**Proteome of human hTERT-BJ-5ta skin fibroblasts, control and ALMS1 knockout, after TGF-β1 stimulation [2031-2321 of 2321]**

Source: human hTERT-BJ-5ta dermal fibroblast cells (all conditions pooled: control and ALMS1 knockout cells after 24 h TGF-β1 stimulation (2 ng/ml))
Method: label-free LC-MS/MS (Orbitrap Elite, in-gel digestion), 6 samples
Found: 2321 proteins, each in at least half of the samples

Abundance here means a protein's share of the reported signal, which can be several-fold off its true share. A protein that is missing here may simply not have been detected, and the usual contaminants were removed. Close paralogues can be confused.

Rank,Gene or accession,Accession,Name,Amount (ppm),Detected in
2031,FAH,P16930,Fumarylacetoacetase,33,5/6
2032,GPC1,P35052,Glypican-1,33,3/6
2033,BCL2L2,Q92843,Bcl-2-like protein 2,33,3/6
2034,EDC3,Q96F86,Enhancer of mRNA-decapping protein 3,33,5/6
2035,DOCK10,A0A2R8YD85,Dedicator of cytokinesis protein 10,33,5/6
2036,PUM1,Q5T1Z8,"Pumilio homolog 1 (Drosophila), isoform CRA_c",33,5/6
2037,RARS2,Q5T160,"Probable arginine--tRNA ligase, mitochondrial",33,6/6
2038,BTAF1,A0A0A0MTH9,TATA-binding protein-associated factor 172,32,6/6
2039,MAN2B2,Q4VC00,Alpha-mannosidase,32,5/6
2040,HNRNPH3,P31942,Heterogeneous nuclear ribonucleoprotein H3,32,3/6
2041,VPS45,Q9NRW7,Vacuolar protein sorting-associated protein 45,32,4/6
2042,FHIP2A,Q5W0V3,FHF complex subunit HOOK interacting protein 2A,32,5/6
2043,MRPS34,C9JJ19,"28S ribosomal protein S34, mitochondrial",32,3/6
2044,ECM1,Q16610,Extracellular matrix protein 1,32,3/6
2045,A8K701,A8K701,"cDNA FLJ77574, highly similar to Homo sapiens iduronidase, alpha-L- (IDUA), mRNA",32,3/6
2046,DNAJC25,Q9H1X3,DnaJ homolog subfamily C member 25,32,5/6
2047,COX4NB,Q53Y03,"COX4 neighbor, isoform CRA_a",32,3/6
2048,LRRC8A,A0A024R892,"Leucine rich repeat containing 8 family, member A, isoform CRA_a",32,5/6
2049,TRMT1,A0A024R7I5,tRNA (guanine(26)-N(2))-dimethyltransferase,32,6/6
2050,SMPD4,Q9NXE4,Sphingomyelin phosphodiesterase 4,31,5/6
2051,NEMF,O60524,Ribosome quality control complex subunit NEMF,31,5/6
2052,SF3B6,Q9Y3B4,Splicing factor 3B subunit 6,31,3/6
2053,TJP2,A0A2R8YDH4,Tight junction protein ZO-2,31,5/6
2054,SIN3A,Q96ST3,Paired amphipathic helix protein Sin3a,31,6/6
2055,LRRC41,Q15345,Leucine-rich repeat-containing protein 41,31,5/6
2056,DRAP1,C9JCC6,Dr1-associated corepressor,31,5/6
2057,LOXL4,Q96JB6,Lysyl oxidase homolog 4,31,3/6
2058,SCRIB,A0A0G2JPP5,Protein scribble homolog,31,6/6
2059,NUBP2,B2RDN3,Cytosolic Fe-S cluster assembly factor NUBP2,31,4/6
2060,MRI1,Q9BV20,Methylthioribose-1-phosphate isomerase,30,5/6
2061,ACOT2,P49753,"Acyl-coenzyme A thioesterase 2, mitochondrial",30,6/6
2062,A8K9K8,A8K9K8,rRNA adenine N(6)-methyltransferase,30,3/6
2063,SMURF2,Q9HAU4,E3 ubiquitin-protein ligase SMURF2,30,6/6
2064,DNAJB6,A0A0J9YX62,DnaJ homolog subfamily B member 6,30,3/6
2065,SMARCC1,Q58EY4,"SWI/SNF related, matrix associated, actin dependent regulator of chromatin, subfamily c, member 1",30,6/6
2066,STAT2,P52630,Signal transducer and activator of transcription 2,30,4/6
2067,CDC27,P30260,Cell division cycle protein 27 homolog,30,6/6
2068,CDC73,Q6P1J9,Parafibromin,30,5/6
2069,ZC3H4,Q9UPT8,Zinc finger CCCH domain-containing protein 4,30,6/6
2070,USP15,Q9Y4E8,Ubiquitin carboxyl-terminal hydrolase 15,30,5/6
2071,B2R823,B2R823,"cDNA, FLJ93703, highly similar to Homo sapiens putatative 28 kDa protein (LOC56902), mRNA",30,4/6
2072,KIAA2013,Q8IYS2,Uncharacterized protein KIAA2013,30,6/6
2073,ADAM9,Q13443,Disintegrin and metalloproteinase domain-containing protein 9,30,5/6
2074,TUBGCP2,Q9BSJ2,Gamma-tubulin complex component 2,30,6/6
2075,PPP6C,O00743,Serine/threonine-protein phosphatase 6 catalytic subunit,30,6/6
2076,PSMF1,Q92530,Proteasome inhibitor PI31 subunit,30,5/6
2077,SIRPA,P78324,Tyrosine-protein phosphatase non-receptor type substrate 1,30,6/6
2078,A0A0B4J203,A0A0B4J203,receptor protein-tyrosine kinase,30,5/6
2079,SMARCA4,A0A0A0MT49,Transcription activator BRG1,29,5/6
2080,PIP4K2A,P48426,Phosphatidylinositol 5-phosphate 4-kinase type-2 alpha,29,4/6
2081,NDUFV3,P56181,"NADH dehydrogenase [ubiquinone] flavoprotein 3, mitochondrial",29,3/6
2082,UTRN,P46939,Utrophin,29,6/6
2083,A8K5Y7,A8K5Y7,"cDNA FLJ78655, highly similar to Homo sapiens exportin 5 (XPO5), mRNA",29,6/6
2084,FAM98A,Q8NCA5,Protein FAM98A,29,3/6
2085,A0A140VJL6,A0A140VJL6,Testicular tissue protein Li 92,29,4/6
2086,COG2,B1ALW7,"Component of oligomeric golgi complex 2, isoform CRA_a",29,5/6
2087,MKI67,P46013,Proliferation marker protein Ki-67,29,4/6
2088,KDM3B,Q7LBC6,Lysine-specific demethylase 3B,29,6/6
2089,ELMOD2,Q8IZ81,ELMO domain-containing protein 2,29,3/6
2090,NAPG,Q99747,Gamma-soluble NSF attachment protein,29,4/6
2091,WASHC2C,Q9Y4E1,WASH complex subunit 2C,29,6/6
2092,EPS15L1,A5PKY0,EPS15L1 protein,29,6/6
2093,RAB35,Q15286,Ras-related protein Rab-35,29,3/6
2094,ASL,A0A024RDL8,Argininosuccinate lyase isoform 1,29,4/6
2095,B2RAM6,B2RAM6,"cDNA, FLJ95005, highly similar to Homo sapiens kinesin family member 11 (KIF11), mRNA",29,5/6
2096,TBC1D15,Q8TC07,TBC1 domain family member 15,28,6/6
2097,LRRC8C,Q8TDW0,Volume-regulated anion channel subunit LRRC8C,28,6/6
2098,USP39,Q53GS9,Ubiquitin carboxyl-terminal hydrolase 39,28,6/6
2099,IQGAP3,A2RRC9,IQ motif containing GTPase activating protein 3,28,6/6
2100,PANX1,Q96RD7,Pannexin-1,28,5/6
2101,NUDCD1,Q96RS6,NudC domain-containing protein 1,28,3/6
2102,AASS,Q9UDR5,"Alpha-aminoadipic semialdehyde synthase, mitochondrial",28,5/6
2103,SHCBP1,A0A024R6R1,"SHC SH2-domain binding protein 1, isoform CRA_a",28,4/6
2104,VAV2,P52735,Guanine nucleotide exchange factor VAV2,28,6/6
2105,LIG1,P18858,DNA ligase 1,28,5/6
2106,ILKAP,Q9H0C8,Integrin-linked kinase-associated serine/threonine phosphatase 2C,27,5/6
2107,USP11,P51784,Ubiquitin carboxyl-terminal hydrolase 11,27,6/6
2108,STX8,Q9UNK0,Syntaxin-8,27,4/6
2109,B4DQN8,B4DQN8,"cDNA FLJ50056, highly similar to Homo sapiens BAT2 domain containing 1 (BAT2D1), mRNA",27,3/6
2110,A8K6Y2,A8K6Y2,Serine/threonine-protein phosphatase 2A 56 kDa regulatory subunit,27,6/6
2111,QSOX2,Q6ZRP7,Sulfhydryl oxidase 2,26,4/6
2112,MRPL19,P49406,Large ribosomal subunit protein bL19m,26,3/6
2113,SNX4,O95219,Sorting nexin-4,26,4/6
2114,RBM10,P98175,RNA-binding protein 10,26,4/6
2115,COG3,Q96JB2,Conserved oligomeric Golgi complex subunit 3,26,6/6
2116,CROT,Q9UKG9,Peroxisomal carnitine O-octanoyltransferase,26,4/6
2117,TRIP13,Q15645,Pachytene checkpoint protein 2 homolog,26,3/6
2118,PUS1,Q9Y606,Pseudouridylate synthase 1 homolog,26,3/6
2119,LARP4B,Q92615,La-related protein 4B,26,4/6
2120,CFAP20,Q9Y6A4,Cilia- and flagella-associated protein 20,26,6/6
2121,GSDMD,G3V1A6,"Gasdermin domain containing 1, isoform CRA_d",26,6/6
2122,OTUD6B,A0A087X0W9,Deubiquitinase OTUD6B,26,3/6
2123,LARS2,Q15031,"Leucine--tRNA ligase, mitochondrial",26,5/6
2124,MTA1,Q13330,Metastasis-associated protein MTA1,26,5/6
2125,VPS33A,A0A2R8YF87,Vacuolar protein sorting-associated protein 33A,26,5/6
2126,SEC16A,O15027,Protein transport protein Sec16A,26,6/6
2127,TRAPPC5,Q8IUR0,Trafficking protein particle complex subunit 5,25,5/6
2128,A8K8P8,A8K8P8,"Alpha-(1,6)-fucosyltransferase",25,3/6
2129,PEA15,Q15121,Astrocytic phosphoprotein PEA-15,25,3/6
2130,BAG3,O95817,BAG family molecular chaperone regulator 3,25,3/6
2131,TBCD,Q9BTW9,Tubulin-specific chaperone D,25,3/6
2132,ATL1,Q8WXF7,Atlastin-1,25,4/6
2133,PLA2G15,Q8NCC3,Lysosomal phospholipase A and acyltransferase,25,3/6
2134,MICAL1,Q8TDZ2,[F-actin]-monooxygenase MICAL1,25,5/6
2135,EARS2,Q5JPH6,"Nondiscriminating glutamyl-tRNA synthetase EARS2, mitochondrial",25,3/6
2136,hCG_1821276,A0A024RCJ8,"HCG1821276, isoform CRA_a",25,3/6
2137,PTPN12,Q05209,Tyrosine-protein phosphatase non-receptor type 12,25,6/6
2138,GIT2,Q14161,ARF GTPase-activating protein GIT2,24,5/6
2139,TRIP12,Q14669,E3 ubiquitin-protein ligase TRIP12,24,5/6
2140,DHX29,A0A087WYN9,ATP-dependent RNA helicase DHX29,24,6/6
2141,RAB8B,Q92930,Ras-related protein Rab-8B,24,3/6
2142,A8K905,A8K905,Nucleolar complex protein 3 homolog,24,4/6
2143,CYP20A1,E9PHG5,Cytochrome P450 20A1,24,3/6
2144,DCAKD,Q8WVC6,Dephospho-CoA kinase domain-containing protein,24,6/6
2145,A9UK01,A9UK01,Rho GTPase activating protein,23,5/6
2146,NCAPH,Q15003,Condensin complex subunit 2,23,4/6
2147,AARS2,Q5JTZ9,"Alanine--tRNA ligase, mitochondrial",23,5/6
2148,TTI1,O43156,TELO2-interacting protein 1 homolog,23,5/6
2149,COL16A1,Q07092,Collagen alpha-1(XVI) chain,23,4/6
2150,SRPK2,P78362,SRSF protein kinase 2,23,3/6
2151,SEMA7A,O75326,Semaphorin-7A,23,3/6
2152,WASHC4,A0A087X256,WASH complex subunit 4,23,6/6
2153,BIN1,O00499,Myc box-dependent-interacting protein 1,23,4/6
2154,AIDA,Q96BJ3,"Axin interactor, dorsalization-associated protein",23,5/6
2155,TSPAN14,Q8NG11,Tetraspanin-14,23,3/6
2156,RIPK1,Q13546,Receptor-interacting serine/threonine-protein kinase 1,23,4/6
2157,NELFCD,H0UI80,Negative elongation factor C/D,23,5/6
2158,SDF2,Q6IBU4,SDF2 protein,23,3/6
2159,POLR2A,P24928,DNA-directed RNA polymerase II subunit RPB1,22,6/6
2160,RNF214,Q8ND24,RING finger protein 214,22,4/6
2161,RBM27,Q9P2N5,RNA-binding protein 27,22,5/6
2162,SPHKAP,Q2M3C7,A-kinase anchor protein SPHKAP,22,3/6
2163,B4DMM7,B4DMM7,"cDNA FLJ59722, highly similar to Retinoblastoma-binding protein 5",22,4/6
2164,FLOT2,E7EMK3,Flotillin-2,22,3/6
2165,TIA1,P31483,Cytotoxic granule associated RNA binding protein TIA1,22,5/6
2166,CTIF,O43310,CBP80/20-dependent translation initiation factor,22,6/6
2167,DPH5,Q9H2P9,Diphthine methyl ester synthase,22,6/6
2168,NAPRT,G5E977,"Nicotinate phosphoribosyltransferase domain containing 1, isoform CRA_d",22,3/6
2169,YLPM1,P49750,YLP motif-containing protein 1,21,6/6
2170,hfzo2,Q4AEJ4,Mitochondrial transmembrane GTPase FZO-2,21,6/6
2171,PSME4,Q14997,Proteasome activator complex subunit 4,21,4/6
2172,HECTD1,A0A087X2H1,E3 ubiquitin-protein ligase HECTD1,21,4/6
2173,CRAT,P43155,Carnitine O-acetyltransferase,21,4/6
2174,APP,A0A218KGR2,Amyloid beta A4 protein isoform a,21,3/6
2175,A0A140VKF1,A0A140VKF1,Kinesin-like protein,21,6/6
2176,TMEM126A,Q9H061,Transmembrane protein 126A,21,5/6
2177,RNF20,Q5VTR2,E3 ubiquitin-protein ligase BRE1A,21,3/6
2178,ECSIT,Q9BQ95,"Evolutionarily conserved signaling intermediate in Toll pathway, mitochondrial",21,4/6
2179,B3KM57,B3KM57,"cDNA FLJ10347 fis, clone NT2RM2001035, highly similar to CCR4-NOT transcription complex subunit 7",21,5/6
2180,SAMD9,Q5K651,Sterile alpha motif domain-containing protein 9,21,6/6
2181,NOSIP,A0A075B6F9,Nitric oxide synthase-interacting protein,21,3/6
2182,A0A140VJL0,A0A140VJL0,"3-hydroxyisobutyryl-CoA hydrolase, mitochondrial",21,4/6
2183,CHERP,J3QK89,Calcium homeostasis endoplasmic reticulum protein,21,3/6
2184,B2RAQ8,B2RAQ8,"cDNA, FLJ95058, highly similar to Homo sapiens carnitine palmitoyltransferase 1A (liver) (CPT1A),nuclear gene encoding mitochondrial protein, mRNA",20,4/6
2185,A8K4U4,A8K4U4,Striatin-interacting protein 1,20,4/6
2186,CDC16,Q13042,Cell division cycle protein 16 homolog,20,3/6
2187,PHF6,A0A0D9SGE8,PHD finger protein 6,20,6/6
2188,IFT80,Q9P2H3,Intraflagellar transport protein 80 homolog,20,6/6
2189,B0FTY2,B0FTY2,NudC-like protein,20,6/6
2190,HGH1,Q9BTY7,Protein HGH1 homolog,20,5/6
2191,NXN,Q6DKJ4,Nucleoredoxin,20,6/6
2192,COL11A1,D3DT72,"Collagen, type XI, alpha 1, isoform CRA_c",20,4/6
2193,JMJD6,A0A0S2PZM4,Bifunctional arginine demethylase and lysyl-hydroxylase JMJD6,20,3/6
2194,EXOC6B,A0A0U1RRB6,Exocyst complex component,19,5/6
2195,VPS18,A0A024R9R3,"Vacuolar protein sorting protein 18, isoform CRA_d",19,4/6
2196,B4DZK0,B4DZK0,Cysteine protease,19,3/6
2197,TMEM106B,Q8N353,TMEM106B protein,19,3/6
2198,SHOC2,Q9UQ13,Leucine-rich repeat protein SHOC-2,19,5/6
2199,MAN1A2,O60476,"Mannosyl-oligosaccharide 1,2-alpha-mannosidase IB",19,3/6
2200,TNFRSF11B,O00300,Tumor necrosis factor receptor superfamily member 11B,19,6/6
2201,FLAD1,Q8NFF5,FAD synthase,19,4/6
2202,CTTNBP2NL,Q9P2B4,CTTNBP2 N-terminal-like protein,19,3/6
2203,DHRS1,Q96LJ7,Dehydrogenase/reductase SDR family member 1,19,3/6
2204,GOLGA1,A0A024R869,"Golgi autoantigen, golgin subfamily a, 1, isoform CRA_a",19,6/6
2205,PAM,P19021,Peptidyl-glycine alpha-amidating monooxygenase,19,3/6
2206,RIN1,Q13671,Ras and Rab interactor 1,19,6/6
2207,PTPN23,Q9H3S7,Tyrosine-protein phosphatase non-receptor type 23,19,5/6
2208,LRRC15,Q8TF66,Leucine-rich repeat-containing protein 15,19,3/6
2209,AHNAK2,Q8IVF2,Protein AHNAK2,18,5/6
2210,VPS35L,E7EWW0,VPS35 endosomal protein sorting factor-like,18,6/6
2211,EXOC1,A0A024RDA9,"Exocyst complex component 1, isoform CRA_b",18,4/6
2212,ITPR3,Q14573,"Inositol 1,4,5-trisphosphate-gated calcium channel ITPR3",18,3/6
2213,EFR3A,A0A1B0GUZ7,Protein EFR3 homolog A,18,6/6
2214,B3KPX5,B3KPX5,"cDNA FLJ32418 fis, clone SKMUS2000863, weakly similar to PROBABLE ASPARAGINYL-TRNA SYNTHETASE",18,3/6
2215,SH3GLB2,Q9NR46,Endophilin-B2,18,3/6
2216,TLN2,Q9Y4G6,Talin-2,18,6/6
2217,SLC4A7,Q9Y6M7,Sodium bicarbonate cotransporter 3,18,4/6
2218,ASPSCR1,Q9BZE9,Tether containing UBX domain for GLUT4,18,5/6
2219,SRC,P12931,Proto-oncogene tyrosine-protein kinase Src,18,6/6
2220,XYLT1,Q86Y38,Xylosyltransferase 1,18,4/6
2221,COG8,B4DYU2,Conserved oligomeric Golgi complex subunit 8,18,4/6
2222,DBP2,Q5SQH4,DBP2 protein,17,4/6
2223,PRC1,A0A024RC67,"Protein regulator of cytokinesis 1, isoform CRA_e",17,3/6
2224,CLASP2,O75122,CLIP-associating protein 2,17,4/6
2225,A8K6G9,A8K6G9,"cDNA FLJ76871, highly similar to Homo sapiens DEAH (Asp-Glu-Ala-His) box polypeptide 38 (DHX38), mRNA",17,5/6
2226,SUPT6H,Q7KZ85,Transcription elongation factor SPT6,17,4/6
2227,RIPOR1,Q6ZS17,Rho family-interacting cell polarization regulator 1,17,6/6
2228,UBXN6,Q9BZV1,UBX domain-containing protein 6,17,4/6
2229,MTMR6,Q9Y217,"Phosphatidylinositol-3,5-bisphosphate 3-phosphatase MTMR6",17,3/6
2230,NHLRC2,Q8NBF2,NHL repeat-containing protein 2,17,4/6
2231,MET,P08581,Hepatocyte growth factor receptor,17,3/6
2232,CPD,O75976,Carboxypeptidase D,17,3/6
2233,B2R7R5,B2R7R5,"cDNA, FLJ93570, highly similar to Homo sapiens phosphoribosyl pyrophosphate synthetase-associated protein 2 (PRPSAP2), mRNA",17,3/6
2234,IPO8,O15397,Importin-8,17,4/6
2235,SEC23B,Q15437,Protein transport protein Sec23B,16,3/6
2236,MTOR,P42345,Serine/threonine-protein kinase mTOR,16,5/6
2237,NFATC4,Q14934,"Nuclear factor of activated T-cells, cytoplasmic 4",16,3/6
2238,CPPED1,Q9BRF8,Serine/threonine-protein phosphatase CPPED1,16,3/6
2239,DDX23,A0A024R0Z3,"DEAD (Asp-Glu-Ala-Asp) box polypeptide 23, isoform CRA_b",16,3/6
2240,RFC1,P35251,Replication factor C subunit 1,16,4/6
2241,ZNF598,Q86UK7,E3 ubiquitin-protein ligase ZNF598,16,3/6
2242,A8K8A4,A8K8A4,"cDNA FLJ77640, highly similar to Homo sapiens copine II (CPNE2), mRNA",16,3/6
2243,PC,P11498,"Pyruvate carboxylase, mitochondrial",15,3/6
2244,LIMCH1,Q9UPQ0,LIM and calponin homology domains-containing protein 1,15,6/6
2245,RABEP1,Q15276,Rab GTPase-binding effector protein 1,15,3/6
2246,TOR4A,Q9NXH8,Torsin-4A,15,4/6
2247,SCYL2,Q6P3W7,SCY1-like protein 2,15,3/6
2248,ARMC9,Q7Z3E5,LisH domain-containing protein ARMC9,15,3/6
2249,GGA1,Q9UJY5,ADP-ribosylation factor-binding protein GGA1,14,4/6
2250,DTX3L,Q8TDB6,E3 ubiquitin-protein ligase DTX3L,14,3/6
2251,A8K8N5,A8K8N5,"cDNA FLJ76940, highly similar to Homo sapiens ubiquitin specific peptidase 8 (USP8), mRNA",14,5/6
2252,ACADSB,A0A0S2Z3P9,Acyl-CoA dehydrogenase short/branched chain isoform 1,14,5/6
2253,MYO9B,M0R0P8,Unconventional myosin-IXb,14,4/6
2254,DNAJC17,Q9NVM6,DnaJ homolog subfamily C member 17,14,5/6
2255,POLR1C,O15160,DNA-directed RNA polymerases I and III subunit RPAC1,14,3/6
2256,RCC1L,Q96I51,RCC1-like G exchanging factor-like protein,14,4/6
2257,SAMD4B,A0A024R0N7,"Sterile alpha motif domain containing 4B, isoform CRA_c",14,3/6
2258,USP47,Q96K76,Ubiquitin carboxyl-terminal hydrolase 47,14,4/6
2259,THUMPD3,Q9BV44,tRNA (guanine(6)-N(2))-methyltransferase THUMP3,14,4/6
2260,POM121,Q96HA1,Nuclear envelope pore membrane protein POM 121,14,5/6
2261,PALS2,Q9NZW5,Protein PALS2,14,6/6
2262,IREB2,D3DW85,"Iron-responsive element binding protein 2, isoform CRA_a",14,3/6
2263,NR3C1,P04150,Glucocorticoid receptor,13,5/6
2264,ARHGAP5,A0A2X0SYS0,ARHGAP5,13,4/6
2265,ARHGAP17,Q68EM7,Rho GTPase-activating protein 17,13,3/6
2266,SNRNP200,O75643,U5 small nuclear ribonucleoprotein 200 kDa helicase,13,5/6
2267,ORC2L,A0A024R411,"Origin recognition complex, subunit 2-like (Yeast), isoform CRA_a",13,4/6
2268,SMARCC2,F8VXC8,SWI/SNF complex subunit SMARCC2,13,5/6
2269,IFIT2,Q8IZ03,Interferon-induced protein with tetratricopeptide repeats 2,13,3/6
2270,TBC1D10B,Q4KMP7,TBC1 domain family member 10B,13,3/6
2271,B2R6K0,B2R6K0,"cDNA, FLJ92988, highly similar to Homo sapiens mutL homolog 1, colon cancer, nonpolyposis type 2 (E. coli) (MLH1), mRNA",13,4/6
2272,IGBP1,P78318,Immunoglobulin-binding protein 1,12,3/6
2273,LTB4DH,A0A024R172,"Leukotriene B4 12-hydroxydehydrogenase, isoform CRA_a",12,5/6
2274,RRP1,P56182,Ribosomal RNA processing protein 1 homolog A,12,3/6
2275,UBE3C,Q15386,Ubiquitin-protein ligase E3C,12,5/6
2276,MAPK8,P45983,Mitogen-activated protein kinase 8,12,3/6
2277,MICU1,A0A286YF11,"Calcium uptake protein 1, mitochondrial",12,3/6
2278,DIAPH3,Q9NSV4,Protein diaphanous homolog 3,12,3/6
2279,FANCI,B7ZMF2,"Fanconi anemia, complementation group I",12,5/6
2280,TELO2,Q9Y4R8,Telomere length regulation protein TEL2 homolog,12,4/6
2281,MON2,A0A286YFF8,Protein MON2 homolog,12,3/6
2282,DOCK5,A0A2X0SFZ7,DOCK5,11,3/6
2283,XPO6,Q96QU8,Exportin-6,11,3/6
2284,GEMIN4,Q8WUM5,Gem (Nuclear organelle) associated protein 4,11,3/6
2285,BAG5,Q9UL15,BAG family molecular chaperone regulator 5,11,5/6
2286,EPS8L2,Q9H6S3,Epidermal growth factor receptor kinase substrate 8-like protein 2,11,3/6
2287,SLC33A1,O00400,Acetyl-coenzyme A transporter 1,10,3/6
2288,IRGQ,B7ZMD6,IRGQ protein,10,4/6
2289,B2R856,B2R856,Acyl-coenzyme A oxidase,9.9,4/6
2290,GALNT10,Q86SR1,Polypeptide N-acetylgalactosaminyltransferase 10,9.7,3/6
2291,RELCH,Q9P260,RAB11-binding protein RELCH,9.6,3/6
2292,EXOC8,Q8IYI6,Exocyst complex component 8,9.4,3/6
2293,BRAT1,Q6PJG6,Integrator complex assembly factor BRAT1,9.3,4/6
2294,A8K132,A8K132,"cDNA FLJ75476, highly similar to Homo sapiens glutaminase (GLS), mRNA",9.3,3/6
2295,A8K249,A8K249,Caspase-1,9.1,3/6
2296,UGGT2,Q9NYU1,UDP-glucose:glycoprotein glucosyltransferase 2,9,6/6
2297,USP13,Q92995,Ubiquitin carboxyl-terminal hydrolase 13,8.9,3/6
2298,BICD2,Q8TD16,Protein bicaudal D homolog 2,8.6,3/6
2299,TCOF1,Q13428,Treacle protein,8.6,3/6
2300,RBM14,Q96PK6,RNA-binding protein 14,8.5,3/6
2301,COMMD4,Q9H0A8,COMM domain-containing protein 4,8.4,5/6
2302,TBC1D4,A0A024R637,"TBC1 domain family, member 4, isoform CRA_b",8.4,6/6
2303,UAP1L1,Q3KQV9,UDP-N-acetylhexosamine pyrophosphorylase-like protein 1,8.3,3/6
2304,LPCAT2,Q7L5N7,Lysophosphatidylcholine acyltransferase 2,8,3/6
2305,B2R7G4,B2R7G4,"cDNA, FLJ93435, highly similar to Homo sapiens general transcription factor IIH, polypeptide 1 (62kD subunit) (GTF2H1), mRNA",7.9,3/6
2306,NCAPD3,P42695,Condensin-2 complex subunit D3,7.6,5/6
2307,FARP1,C9JME2,"FERM, ARHGEF and pleckstrin domain-containing protein 1",7.3,4/6
2308,XXYLT1,Q8NBI6,Xyloside xylosyltransferase 1,7.3,4/6
2309,B4DW52,B4DW52,"cDNA FLJ55253, highly similar to Actin, cytoplasmic 1",7.2,3/6
2310,VPS37A,Q8NEZ2,Vacuolar protein sorting-associated protein 37A,7.1,3/6
2311,VPS51,Q9UID3,Vacuolar protein sorting-associated protein 51 homolog,6.9,3/6
2312,DHPS,A0A087WZK0,Deoxyhypusine synthase,6.3,3/6
2313,B2RBY4,B2RBY4,DNA primase,5.9,3/6
2314,TACC2,O95359,Transforming acidic coiled-coil-containing protein 2,5.8,3/6
2315,RP11-78J21.1,A0A024QZ98,"Heterogeneous nuclear ribonucleoprotein A1-like, isoform CRA_b",5.3,3/6
2316,B2R825,B2R825,"Alpha-1,4 glucan phosphorylase",5,3/6
2317,ARFGEF2,Q9Y6D5,Brefeldin A-inhibited guanine nucleotide-exchange protein 2,4.8,3/6
2318,PARP9,Q8IXQ6,Protein mono-ADP-ribosyltransferase PARP9,4.2,3/6
2319,CHST12,A0A024R860,Carbohydrate sulfotransferase,3.3,3/6
2320,PIK3C3,A0A1W2PS05,Phosphatidylinositol 3-kinase catalytic subunit type 3,3,3/6
2321,NCDN,Q9UBB6,Neurochondrin,2.6,3/6